## moaE (Molybdopterin synthase catalytic subunit), Pseudomonas putida

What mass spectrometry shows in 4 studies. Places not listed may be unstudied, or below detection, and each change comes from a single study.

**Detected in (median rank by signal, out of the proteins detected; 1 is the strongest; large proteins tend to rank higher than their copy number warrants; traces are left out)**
cultured cells	rank 1600 of 2600 (4 studies, 1300 to 1700)

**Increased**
30 mM NaF vs no NaF in PP_3125 deletion [Pseudomonas putida KT2440 cells in early exponential growth]: 1.6x (n=3)
0.2 mM NaF vs no NaF in crcB deletion [Pseudomonas putida KT2440 cells in early exponential growth]: 1.5x (n=3)

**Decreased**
50 uM PQQ vs DMSO, start-phase culture [Pseudomonas putida KT2440 cells]: 2.2x (n=4)